Homo sapiens ZBTB7C – Zinc finger and BTB domain-containing protein 7C

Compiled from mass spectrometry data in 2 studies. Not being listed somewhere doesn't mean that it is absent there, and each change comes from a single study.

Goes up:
- early-stage non-small cell lung cancer tumours | squamous cell carcinoma vs adenocarcinoma | 1.6-fold (n=32)
- early-stage non-small cell lung cancer tumours | large cell neuroendocrine carcinoma vs adenocarcinoma | 2.1-fold (n=10)

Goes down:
- human NCI-H660 cells | compound T (48 h) vs DMSO | 3.2-fold (n=3)